## alr (Alanine racemase, biosynthetic) in Escherichia coli

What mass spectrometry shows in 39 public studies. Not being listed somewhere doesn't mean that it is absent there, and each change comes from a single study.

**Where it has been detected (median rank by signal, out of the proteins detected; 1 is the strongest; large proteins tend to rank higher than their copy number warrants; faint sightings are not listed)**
* cultured cells (Escherichia coli with Escherichia virus T7); no. 1000 of 2700 (1 study)
* cultured cells (Escherichia coli with Piromyces finnis); no. 880 of 1600 (1 study)
* cultured cells; no. 1100 of 2100 (34 studies, middle half 840 to 1300)
* biofilm; no. 1200 of 2400 (1 study)
* cultured cells (Escherichia coli with Escherichia phage hildybeyeler); no. 1600 of 2400 (1 study)

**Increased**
* 90 min outgrowth vs stationary phase (0 min), in Escherichia coli K-12 cells growing in LB: 9-fold (n=2)
* hfq deletion vs wild type, in Escherichia coli K-12 MG1655 cells grown in Gutnick minimal medium and nitrogen-starved for 24 h: 1.3-fold (n=3)
* nitroxoline-resistant mutant M10 vs wild type, in Escherichia coli ATCC 25922 grown to early stationary phase in Mueller-Hinton broth: 1.7-fold (n=4)

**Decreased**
* valine added vs no addition, editing-deficient IleRS with clpB deletion, in Escherichia coli K-12 cells: 1.6-fold (n=4)

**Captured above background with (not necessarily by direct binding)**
* PL4 probe enrichment vs DMSO, in probe-labelled proteins enriched from live Escherichia coli K12 ΔpdxJ cells: 7.9-fold (n=3)
* PL5 probe enrichment vs DMSO, in probe-labelled proteins enriched from live Escherichia coli K12 ΔpdxJ cells: 5.3-fold (n=3)
* PL6 probe enrichment vs DMSO, in probe-labelled proteins enriched from live Escherichia coli K12 ΔpdxJ cells: 3.6-fold (n=3)
* PL7 probe enrichment vs DMSO, in probe-labelled proteins enriched from live Escherichia coli K12 ΔpdxJ cells: 5.6-fold (n=3); this study has 2 more such comparisons